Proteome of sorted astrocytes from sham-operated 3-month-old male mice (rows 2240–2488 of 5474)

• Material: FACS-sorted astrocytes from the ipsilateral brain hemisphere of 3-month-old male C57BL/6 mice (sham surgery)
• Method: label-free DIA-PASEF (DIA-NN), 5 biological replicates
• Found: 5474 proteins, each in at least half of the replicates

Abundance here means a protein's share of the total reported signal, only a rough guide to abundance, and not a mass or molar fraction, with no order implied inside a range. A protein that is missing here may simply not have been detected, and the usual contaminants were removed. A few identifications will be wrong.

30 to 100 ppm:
Actin-binding LIM protein 1 (Ablim1) [Q8K4G5]; Acyl-coenzyme A thioesterase 1 (Acot1) [O55137]; ADP-dependent glucokinase (Adpgk) [Q8VDL4]; ADP-ribosylhydrolase ARH1 (Adprh) [P54923]; Adenylosuccinate lyase (Adsl) [P54822]; 1-acyl-sn-glycerol-3-phosphate acyltransferase delta (Agpat4) [Q8K4X7]; Estradiol 17 beta-dehydrogenase 5 (Akr1c6) [P70694]; Delta-aminolevulinic acid dehydratase (Alad) [P10518]; Alpha-1,3/1,6-mannosyltransferase ALG2 (Alg2) [Q9DBE8]; Alkaline phosphatase, tissue-nonspecific isozyme (Alpl) [P09242]; AMP deaminase 2 (Ampd2) [Q9DBT5]; AP-1 complex subunit gamma-1 (Ap1g1) [P22892]; Apolipoprotein A-I (Apoa1) [Q00623]; Adenine phosphoribosyltransferase (Aprt) [P08030]; RNA helicase aquarius (Aqr) [Q8CFQ3].
Cotranscriptional regulator ARB2A (Arb2a) [Q3TNH5]; ADP-ribosylation factor GTPase-activating protein 1 (Arfgap1) [Q9EPJ9]; Rho guanine nucleotide exchange factor 12 (Arhgef12) [Q8R4H2]; Armadillo repeat-containing protein 1 (Armc1) [Q9D7A8]; Actin-related protein 2/3 complex subunit 5-like protein (Arpc5l) [Q9D898]; Arylsulfatase G (Arsg) [Q3TYD4]; V-type proton ATPase subunit S1 (Atp6ap1) [Q9R1Q9]; V-type proton ATPase subunit E 1 (Atp6v1e1) [P50518]; Phospholipid-transporting ATPase IA (Atp8a1) [P70704]; Ataxin-7-like protein 3B (Atxn7l3b) [Q3UD01]; Large proline-rich protein BAG6 (Bag6) [Q9Z1R2]; Branched-chain-amino-acid aminotransferase, cytosolic (Bcat1) [P24288]; Branched-chain alpha-ketoacid dehydrogenase kinase (Bckdk) [O55028]; Bcl-2-like protein 1 (Bcl2l1) [Q64373]; Biogenesis of lysosome-related organelles complex 1 subunit 2 (Bloc1s2) [Q9CWG9].
BLOC-1-related complex subunit 7 (Borcs7) [Q9CRC6]; Transcription factor BTF3 (Btf3) [Q64152]; Calcium/calmodulin-dependent protein kinase type 1 (Camk1) [Q91YS8]; Cerebellin-1 (Cbln1) [Q9R171]; Coiled-coil domain-containing protein 127 (Ccdc127) [Q3TC33]; Anaphase-promoting complex subunit CDC26 (Cdc26) [Q99JP4]; Serine/threonine-protein kinase MRCK beta (Cdc42bpb) [Q7TT50]; Cyclin-dependent kinase inhibitor 1B (Cdkn1b) [P46414]; CDKN2A-interacting protein (Cdkn2aip) [Q8BI72]; Charged multivesicular body protein 1B1 (Chmp1b1) [Q99LU0]; Chromatin target of PRMT1 protein (Chtop) [Q9CY57]; Chloride channel CLIC-like protein 1 (Clcc1) [Q99LI2]; Chloride channel protein 2 (Clcn2) [Q9R0A1]; Clathrin interactor 1 (Clint1) [Q99KN9]; Putative lipid scramblase CLPTM1 (Clptm1) [Q8VBZ3].
Calsyntenin-1 (Clstn1) [Q9EPL2]; Carboxymethylenebutenolidase homolog (Cmbl) [Q8R1G2]; Catechol O-methyltransferase (Comt) [O88587]; Atypical kinase COQ8A, mitochondrial (Coq8a) [Q60936]; Coronin-1A (Coro1a) [O89053]; Ceruloplasmin (Cp) [Q61147]; Copine-1 (Cpne1) [Q8C166]; Carboxypeptidase Q (Cpq) [Q9WVJ3]; Casein kinase II subunit alpha' (Csnk2a2) [O54833]; Cathepsin F (Ctsf) [Q9R013]; Protein CASP (Cux1) [P70403]; Leukotriene-B4 omega-hydroxylase 3 (Cyp4f14) [Q9EP75]; Drebrin (Dbn1) [Q9QXS6]; DET1- and DDB1-associated protein 1 (Dda1) [Q9D9Z5]; DDRGK domain-containing protein 1 (Ddrgk1) [Q80WW9].
DENN domain-containing protein 10 (Dennd10) [Q9D8N2]; D-glutamate cyclase, mitochondrial (Dglucy) [Q8BH86]; Disco-interacting protein 2 homolog B (Dip2b) [Q3UH60]; DnaJ homolog subfamily C member 10 (Dnajc10) [Q9DC23]; DnaJ homolog subfamily C member 30, mitochondrial (Dnajc30) [P59041]; Dipeptidyl peptidase 2 (Dpp7) [Q9ET22]; Dihydropyrimidinase-related protein 3 (Dpysl3) [Q62188]; Dihydropyrimidinase-related protein 4 (Dpysl4) [O35098]; EGF-like repeat and discoidin I-like domain-containing protein 3 (Edil3) [O35474]; Eukaryotic translation initiation factor 3 subunit H (Eif3h) [Q91WK2]; Eukaryotic translation initiation factor 4E (Eif4e) [P63073]; ER membrane protein complex subunit 10 (Emc10) [Q3TAS6]; Echinoderm microtubule-associated protein-like 4 (Eml4) [Q3UMY5]; Glutamyl aminopeptidase (Enpep) [P16406]; Autotaxin (Enpp2) [Q9R1E6].
Protein 4.1 (Epb41) [P48193]; ELKS/Rab6-interacting/CAST family member 1 (Erc1) [Q99MI1]; Exosome complex component RRP43 (Exosc8) [Q9D753]; Phenylalanine--tRNA ligase alpha subunit (Farsa) [Q8C0C7]; Flavin-containing monooxygenase 1 (Fmo1) [P50285]; Neuromodulin (Gap43) [P06837]; Gamma-glutamyl hydrolase (Ggh) [Q9Z0L8]; ARF GTPase-activating protein GIT1 (Git1) [Q68FF6]; Golgin subfamily A member 7 (Golga7) [Q91W53]; Golgi SNAP receptor complex member 2 (Gosr2) [O35166]; Glycogen synthase kinase-3 beta (Gsk3b) [Q9WV60]; Glutathione S-transferase omega-1 (Gsto1) [O09131]; General transcription factor 3C polypeptide 4 (Gtf3c4) [Q8BMQ2]; General transcription factor 3C polypeptide 5 (Gtf3c5) [Q8R2T8]; Guanylate cyclase soluble subunit beta-1 (Gucy1b1) [O54865].
Hepatoma-derived growth factor-related protein 2 (Hdgfl2) [Q3UMU9]; High mobility group protein 20A (Hmg20a) [Q9DC33]; High mobility group protein B3 (Hmgb3) [O54879]; GTPase HRas (Hras) [Q61411]; Heat shock 70 kDa protein 13 (Hspa13) [Q8BM72]; Interleukin-18 (Il18) [P70380]; Integrin-linked kinase-associated serine/threonine phosphatase 2C (Ilkap) [Q8R0F6]; Inositol monophosphatase 2 (Impa2) [Q91UZ5]; Inverted formin-2 (Inf2) [Q0GNC1]; Inositol polyphosphate 1-phosphatase (Inpp1) [P49442]; Integrator complex subunit 13 (IntS13) [Q8QZV7]; Ras GTPase-activating-like protein IQGAP1 (Iqgap1) [Q9JKF1]; Iron-sulfur cluster assembly 1 homolog, mitochondrial (Isca1) [Q9D924]; Isochorismatase domain-containing protein 1 (Isoc1) [Q91V64]; IST1 homolog (Ist1) [Q9CX00].
BTB/POZ domain-containing protein KCTD12 (Kctd12) [Q6WVG3]; Endoribonuclease LACTB2 (Lactb2) [Q99KR3]; Laminin subunit alpha-1 (Lama1) [P19137]; Ragulator complex protein LAMTOR4 (Lamtor4) [Q8CF66]; Inner nuclear membrane protein Man1 (Lemd3) [Q9WU40]; LIM and calponin homology domains-containing protein 1 (Limch1) [Q3UH68]; VIP36-like protein (Lman2l) [P59481]; Core histone macro-H2A.2 (Macroh2a2) [Q8CCK0]; Microtubule-associated protein 1B (Map1b) [P14873]; Methionine--tRNA ligase, cytoplasmic (Mars1) [Q68FL6]; Mitochondrial antiviral-signaling protein (Mavs) [Q8VCF0]; Malonyl-CoA-acyl carrier protein transacylase, mitochondrial (Mcat) [Q8R3F5]; Microsomal glutathione S-transferase 1 (Mgst1) [Q91VS7]; Melanoma inhibitory activity protein 2 (Mia2) [Q91ZV0]; [F-actin]-monooxygenase MICAL1 (Mical1) [Q8VDP3].
MutL homolog 3 (Mlh3) [A0A1Y7VMP7]; Large ribosomal subunit protein mL37 (Mrpl37) [Q921S7]; Large ribosomal subunit protein mL38 (Mrpl38) [Q8K2M0]; Large ribosomal subunit protein mL46 (Mrpl46) [Q9EQI8]; Large ribosomal subunit protein mL49 (Mrpl49) [Q9CQ40]; Small ribosomal subunit protein bS21m (Mrps21) [P58059]; Small ribosomal subunit protein mS26 (Mrps26) [Q80ZS3]; Small ribosomal subunit protein mS27 (Mrps27) [Q8BK72]; Metastasis-associated protein MTA1 (Mta1) [Q8K4B0]; Mitochondrial carrier homolog 1 (Mtch1) [Q791T5]; Mitochondrial carrier homolog 2 (Mtch2) [Q791V5]; Microtubule cross-linking factor 3 (Mtcl3) [Q6NZL0]; Mitochondrial fission process protein 1 (Mtfp1) [Q9CRB8]; Phosphatidylinositol-3,5-bisphosphate 3-phosphatase MTMR6 (Mtmr6) [Q8VE11]; Exosome RNA helicase MTR4 (Mtrex) [Q9CZU3].
Metaxin-1 (Mtx1) [P47802]; Nucleus accumbens-associated protein 1 (Nacc1) [Q7TSZ8]; N-acetylneuraminate-9-phosphate synthase (Nans) [Q99J77]; Nuclear cap-binding protein subunit 2 (Ncbp2) [Q9CQ49]; Nuclear transcription factor Y subunit gamma (Nfyc) [P70353]; NHL repeat-containing protein 3 (Nhlrc3) [Q8CCH2]; Ribosyldihydronicotinamide dehydrogenase [quinone] (Nqo2) [Q9JI75]; Glucocorticoid receptor (Nr3c1) [P06537]; Nucleoporin Nup37 (Nup37) [Q9CWU9]; Oxidoreductase NAD-binding domain-containing protein 1 (Oxnad1) [Q8VE38]; Serine/threonine-protein kinase OSR1 (Oxsr1) [Q6P9R2]; Polyadenylate-binding protein (Pabpc4) [A3KFU5]; Protein kinase C and casein kinase substrate in neurons protein 2 (Pacsin2) [Q9WVE8]; Poly(A)-specific ribonuclease PARN (Parn) [Q8VDG3]; Purkinje cell protein 4-like protein 1 (Pcp4l1) [Q6W8Q3].
Prenylcysteine oxidase 1-like (Pcyox1l) [Q8C7K6]; Programmed cell death protein 10 (Pdcd10) [Q8VE70]; ATP-dependent 6-phosphofructokinase, liver type (Pfkl) [P12382]; Phosphoacetylglucosamine mutase (Pgm3) [Q9CYR6]; GPI-anchor transamidase component PIGS (Pigs) [Q6PD26]; Phospholipase A-2-activating protein (Plaa) [P27612]; 1-phosphatidylinositol 4,5-bisphosphate phosphodiesterase beta-1 (Plcb1) [Q9Z1B3]; Pleckstrin homology domain-containing family B member 1 (Plekhb1) [Q9QYE9]; Pleckstrin homology domain-containing family O member 2 (Plekho2) [Q8K124]; Plastin-1 (Pls1) [Q3V0K9]; Phosphomannomutase 1 (Pmm1) [O35621]; Bifunctional polynucleotide phosphatase/kinase (Pnkp) [Q9JLV6]; Polyribonucleotide nucleotidyltransferase 1, mitochondrial (Pnpt1) [Q8K1R3]; Protein O-glucosyltransferase 3 (Poglut3) [G5E897]; Polymerase delta-interacting protein 3 (Poldip3) [Q8BG81].
DNA-directed RNA polymerases I and III subunit RPAC1 (Polr1c) [P52432]; DNA-directed RNA polymerase II subunit RPB2 (Polr2b) [Q8CFI7]; DNA-directed RNA polymerase II subunit RPB9 (Polr2i) [P60898]; Serine/threonine-protein phosphatase 2A 56 kDa regulatory subunit alpha isoform (Ppp2r5a) [Q6PD03]; Serine/threonine-protein phosphatase 2A 56 kDa regulatory subunit (Ppp2r5d) [Q7TNL5]; Serine/threonine-protein phosphatase 6 catalytic subunit (Ppp6c) [Q9CQR6]; Phosphoribosyl pyrophosphate synthase-associated protein 2 (Prpsap2) [Q8R574]; Focal adhesion kinase 1 (Ptk2) [P34152]; Putative peptidyl-tRNA hydrolase PTRHD1 (Ptrhd1) [D3Z4S3]; UPF0598 protein C8orf82 homolog (Q8VE95); Rab GTPase-binding effector protein 1 (Rabep1) [O35551]; Geranylgeranyl transferase type-2 subunit beta (Rabggtb) [P53612]; Retinoblastoma-binding protein 5 (Rbbp5) [Q8BX09]; RNA-binding protein 42 (Rbm42) [Q91V81]; Protein RCC2 (Rcc2) [Q8BK67].
Reticulocalbin-1 (Rcn1) [Q05186]; GTP-binding protein Rheb (Rheb) [Q921J2]; Required for meiotic nuclear division protein 1 homolog (Rmnd1) [Q8CI78]; Ribonuclease T2-A (Rnaset2a/Rnaset2b) [C0HKG5]; Aminopeptidase B (Rnpep) [Q8VCT3]; Rho-associated protein kinase 1 (Rock1) [P70335]; Large ribosomal subunit protein eL21 (Rpl21) [O09167]; Large ribosomal subunit protein eL28 (Rpl28) [P41105]; Large ribosomal subunit protein eL29 (Rpl29) [P47915]; Large ribosomal subunit protein uL29 (Rpl35) [Q6ZWV7]; Small ribosomal subunit protein uS12 (Rps23) [P62267]; Remodeling and spacing factor 1 (Rsf1) [E9PWW9]; Secretogranin-2 (Scg2) [Q03517]; Syndecan-4 (Sdc4) [O35988]; Signal peptidase complex catalytic subunit SEC11C (Sec11c) [Q9D8V7].
Protein transport protein Sec23A (Sec23a) [Q01405]; Selenide, water dikinase 1 (Sephs1) [Q8BH69]; Serine hydrolase-like protein (Serhl) [Q9EPB5]; Leukocyte elastase inhibitor (Serpinb9) [O08797]; 14-3-3 protein sigma (Sfn) [O70456]; Urea transporter 1 (Slc14a1) [Q8VHL0]; Mitochondrial glutamate carrier 1 (Slc25a22) [Q9D6M3]; Vacuolar-sorting protein SNF8 (Snf8) [Q9CZ28]; U2 small nuclear ribonucleoprotein B'' (Snrpb2) [Q9CQI7]; Transcription factor SOX-10 (Sox10) [Q04888]; Signal peptidase complex subunit 2 (Spcs2) [Q9CYN2]; SRC kinase signaling inhibitor 1 (Srcin1) [Q9QWI6]; CMP-N-acetylneuraminate-beta-galactosamide-alpha-2,3-sialyltransferase 4 (St3gal4) [Q91Y74]; Cohesin subunit SA-2 (Stag2) [O35638]; Stromal interaction molecule 1 (Stim1) [P70302].
STE20/SPS1-related proline-alanine-rich protein kinase (Stk39) [Q9Z1W9]; Syntaxin-4 (Stx4) [P70452]; Syntaxin-5 (Stx5) [Q8K1E0]; Symplekin (Sympk) [Q80X82]; Synaptojanin-2-binding protein (Synj2bp) [Q9D6K5]; Transforming acidic coiled-coil-containing protein 1 (Tacc1) [Q6Y685]; Transgelin (Tagln) [P37804]; Tax1-binding protein 3 (Tax1bp3) [Q9DBG9]; Tubulin-specific chaperone C (Tbcc) [Q8VCN9]; Tubulin-specific chaperone cofactor E-like protein (Tbcel) [Q8C5W3]; F-box-like/WD repeat-containing protein TBL1XR1 (Tbl1xr1) [Q8BHJ5]; V-type proton ATPase subunit a (Tcirg1) [Q9JHF5]; Testis-expressed protein 264 homolog (Tex264) [E9Q137]; Protein-glutamine gamma-glutamyltransferase 2 (Tgm2) [P21981]; Threonine synthase-like 1 (Thnsl1) [Q8BH55].
Thymocyte nuclear protein 1 (Thyn1) [Q91YJ3]; Mitochondrial import inner membrane translocase subunit TIM44 (Timm44) [O35857]; Transmembrane protein 205 (Tmem205) [Q91XE8]; Transmembrane protein 87A (Tmem87a) [Q8BXN9]; Mitochondrial import receptor subunit TOM20 homolog (Tomm20) [Q9DCC8]; Mitochondrial import receptor subunit TOM34 (Tomm34) [Q9CYG7]; Mitochondrial import receptor subunit TOM5 homolog (Tomm5) [B1AXP6]; Elongation factor Ts, mitochondrial (Tsfm) [Q9CZR8]; Translin-associated protein X (Tsnax) [Q9QZE7]; Tubulin polyglutamylase TTLL5 (Ttll5) [Q8CHB8]; Thioredoxin-like protein 1 (Txnl1) [Q8CDN6]; Ubiquitin-conjugating enzyme E2 K (Ube2k) [P61087]; Ubiquitin-like protein 3 (Ubl3) [Q9Z2M6]; Ubiquitin carboxyl-terminal hydrolase isozyme L5 (Uchl5) [Q9WUP7]; Ubiquinol-cytochrome c reductase complex assembly factor 1 (Uqcc1) [Q9CWU6].
Uroporphyrinogen decarboxylase (Urod) [P70697]; Ubiquitin carboxyl-terminal hydrolase 7 (Usp7) [Q6A4J8]; Vesicle-associated membrane protein 4 (Vamp4) [O70480]; Vacuolar protein sorting-associated protein 28 homolog (Vps28) [Q9D1C8]; Actin-binding protein WASF3 (Wasf3) [Q8VHI6]; Exportin-1 (Xpo1) [Q6P5F9]; YTH domain-containing family protein 3 (Ythdf3) [Q8BYK6]; Zinc finger CCCH domain-containing protein 14 (Zc3h14) [Q8BJ05]; Zinc finger E-box-binding homeobox 2 (Zeb2) [Q9R0G7].